**PA0736 (DUF2157 domain-containing protein) in Pseudomonas aeruginosa**

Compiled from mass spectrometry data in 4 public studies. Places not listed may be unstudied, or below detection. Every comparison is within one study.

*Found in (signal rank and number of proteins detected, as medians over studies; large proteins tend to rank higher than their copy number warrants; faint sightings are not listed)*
• cultured cells (Pseudomonas aeruginosa with Pseudomonas phage WCHPA-P1)	rank 1300 of 3400 (1 study)
• cultured cells	rank 2100 of 4000 (2 studies, 1900 to 2400)

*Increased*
• carbenicillin (4 h) vs untreated 4 h control [Pseudomonas aeruginosa clinical isolate LESB58 grown in cation-adjusted Mueller-Hinton broth]: 3.5-fold (n=4)